# CD3ζ-associated proteins in mouse OT-I CD8+ T cells after 300 s of N4 pMHC tetramer stimulation

CD3ζ carries the immunoreceptor tyrosine-based activation motifs (ITAMs) of the TCR complex. Once phosphorylated, these motifs dock the tandem SH2 domains of ZAP-70. Briefly expanded OT-I CD8+ T cells with One-Strep-tagged CD3ζ were stimulated for 5 minutes with 20 nM tetramers of the high-affinity N4 (SIINFEKL) peptide on H-2Kb. Strep-Tactin purifications were compared with those from equally treated untagged OT-I cells.

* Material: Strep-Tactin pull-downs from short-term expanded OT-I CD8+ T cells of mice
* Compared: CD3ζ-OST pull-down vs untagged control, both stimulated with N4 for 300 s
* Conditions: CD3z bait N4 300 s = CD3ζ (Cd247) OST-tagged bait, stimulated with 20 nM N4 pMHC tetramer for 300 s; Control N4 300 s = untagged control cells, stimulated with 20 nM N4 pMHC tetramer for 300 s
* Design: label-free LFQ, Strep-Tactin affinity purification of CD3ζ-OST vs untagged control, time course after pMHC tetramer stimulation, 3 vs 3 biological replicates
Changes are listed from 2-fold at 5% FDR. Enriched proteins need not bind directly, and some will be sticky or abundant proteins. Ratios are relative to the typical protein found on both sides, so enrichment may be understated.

Of 1692 proteins compared, 16 were enriched.

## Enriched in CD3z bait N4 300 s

| symbol | accession | name | fold | same direction in |
| --- | --- | --- | --- | --- |
| Cd247 | P24161 | T-cell surface glycoprotein CD3 zeta chain | 3600× | 3/3 |
| Cd3e | P22646 | T-cell surface glycoprotein CD3 epsilon chain | 1400× | 3/3 |
| Cd3g | P11942 | T-cell surface glycoprotein CD3 gamma chain | 600× | 3/3 |
| Trac | P01849 | T-cell receptor alpha chain constant | 490× | 3/3 |
| Zap70 | P43404 | Tyrosine-protein kinase ZAP-70 | 460× | 3/3 |
| Trbc2 | P01851 | T-cell receptor beta-2 chain C region | 330× | 3/3 |
| Cd3d | P04235 | T-cell surface glycoprotein CD3 delta chain | 280× | 3/3 |
| Trav14n-2 | A0A075B612 | T cell receptor alpha variable 14D-2 | 67× | 3/3 |
| Cd6 | Q61003 | T-cell differentiation antigen CD6 | 60× | 3/3 |
| Usp9x | P70398 | Ubiquitin carboxyl-terminal hydrolase 9X | 34× | 3/3 |
| Copa | Q8CIE6 | Coatomer subunit alpha | 19× | 3/3 |

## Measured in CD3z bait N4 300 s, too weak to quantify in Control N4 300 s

| symbol | accession | description | replicates detected |
| --- | --- | --- | --- |
| Ppil2 | Q9D787 | RING-type E3 ubiquitin-protein ligase PPIL2 | 3/3 |
| Cdipt | Q8VDP6 | CDP-diacylglycerol--inositol 3-phosphatidyltransferase | 3/3 |
| Rcn1 | Q05186 | Reticulocalbin-1 | 3/3 |
| Gnb1 | P62874 | Guanine nucleotide-binding protein G(I)/G(S)/G(T) subunit beta-1 | 3/3 |
| Slc2a1 | P17809 | Solute carrier family 2, facilitated glucose transporter member 1 | 3/3 |

ZAP-70 is enriched about 455-fold alongside all the TCR–CD3 chains, and CD6 and the deubiquitinase Usp9x also co-purify. Several proteins are quantified only in the tagged purifications, including Ppil2, Cdipt, Rcn1, Gnb1 and Slc2a1. These are weak signals with no control value to compare against, so they are less certain interactors than the receptor complex itself.